Caenorhabditis elegans ttr-46 Transthyretin-like protein 46 [Q22285]

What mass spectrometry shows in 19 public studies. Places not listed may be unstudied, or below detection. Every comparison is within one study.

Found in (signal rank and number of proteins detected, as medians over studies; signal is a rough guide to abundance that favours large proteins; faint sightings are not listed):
* adult worm — rank 67 of 1900 (1 study)
* dauer larva — rank 710 of 3100 (1 study)
* whole body — rank 1200 of 5100 (5 studies, 280 to 3500)
* whole organism — rank 1200 of 3700 (4 studies, 440 to 1800)
* whole animal — rank 1500 of 4700 (4 studies, 1000 to 3300)
* larva — rank 1300 of 3300 (1 study)
* whole worm — rank 910 of 1400 (1 study)
* gonad — rank 1400 of 2700 (1 study)
* intestine — rank 1400 of 2100 (1 study)
* young adult — rank 2600 of 5200 (2 studies, 2400 to 2900)

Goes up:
* single whole adult Caenorhabditis elegans worms; adult day 10 vs adult day 1: 6.2x (n=10)
* single whole adult Caenorhabditis elegans worms; adult day 5 vs adult day 1: 6.3x (n=11)
* whole adult C. elegans worms; day 5 vs day 1 of adulthood, wild type: 2.2x (n=4)
* whole adult C. elegans worms; day 15 vs day 1 of adulthood, wild type: 4.7x (n=4)
* whole adult Caenorhabditis elegans worms fed E. coli HT115; adult day 12 vs adult day 2, both control RNAi: 3.8x (n=5)

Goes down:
* whole daf-2(e1370) mutant Caenorhabditis elegans larvae; L3 larvae (exiting dauer) vs dauer larvae: 3.8x (n=3)
* whole adult Caenorhabditis elegans worms fed E. coli HT115; ncl-1 RNAi vs control RNAi at adult day 12: 1.6x (n=5)
* whole day-5 adult Caenorhabditis elegans (smg-1 background strain PD8120) grown at 25°C; D76N β2-microglobulin expression vs control strain: quantified only in Control (n=3)

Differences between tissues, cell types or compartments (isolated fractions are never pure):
* Caenorhabditis elegans; gonad vs intestine, single-worm tissue: 2.2x lower (n=6)